**Macaca mulatta Fibrinogen alpha chain (EGK_16176)**

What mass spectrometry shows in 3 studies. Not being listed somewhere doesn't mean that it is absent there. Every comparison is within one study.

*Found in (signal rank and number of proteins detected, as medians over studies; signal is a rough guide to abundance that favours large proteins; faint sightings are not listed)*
- kidney [no. 410 of 5900 (1 study)]
- ileocecum [no. 560 of 5300 (1 study)]

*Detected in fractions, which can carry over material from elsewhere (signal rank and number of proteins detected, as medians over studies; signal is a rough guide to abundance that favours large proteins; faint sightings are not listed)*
- blood plasma, depleted of abundant proteins [no. 7 of 300 (1 study)]
- prefrontal cortex, heat-stable fraction [no. 340 of 1200 (1 study)]